Bordetella pertussis prn – Pertactin autotransporter

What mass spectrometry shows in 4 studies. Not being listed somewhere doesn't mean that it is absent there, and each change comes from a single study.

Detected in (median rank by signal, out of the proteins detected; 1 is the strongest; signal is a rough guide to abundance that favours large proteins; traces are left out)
* cultured cells — no. 54 of 1500 (4 studies, 10 to 85)

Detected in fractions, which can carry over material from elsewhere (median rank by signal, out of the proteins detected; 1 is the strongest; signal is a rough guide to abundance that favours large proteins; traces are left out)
* cultured cells, culture medium — no. 12 of 710 (1 study)

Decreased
* JN1 rplN 5'-UTR mutant vs wild type — TCA-precipitated culture supernatant of Bordetella pertussis Tohama I grown in Stainer-Scholte medium — 2.7× (n=3)
* 50 mM MgSO4 modulating conditions vs non-modulating conditions, in wild type — Bordetella pertussis Tohama I cells grown in Stainer-Scholte medium — 4.7× (n=5)